== LDBPK_120330 PUM-HD domain-containing protein in Leishmania donovani ==

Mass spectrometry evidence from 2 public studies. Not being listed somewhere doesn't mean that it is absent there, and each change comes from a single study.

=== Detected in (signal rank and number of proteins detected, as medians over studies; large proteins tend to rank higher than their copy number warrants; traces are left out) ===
axenic amastigotes | #840 of 2500 (1 study)
cultured cells | #3900 of 5900 (1 study)

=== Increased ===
48 h putrescine starvation vs putrescine-supplemented 0 h, in Leishmania donovani ornithine decarboxylase deletion (del-odc) promastigotes: 1.4× (n=3)
24 h spermidine starvation vs spermidine-supplemented 0 h, in Leishmania donovani spermidine synthase deletion (del-spdsyn) promastigotes: 2.2× (n=3)
48 h spermidine starvation vs spermidine-supplemented 0 h, in Leishmania donovani spermidine synthase deletion (del-spdsyn) promastigotes: 1.5× (n=3)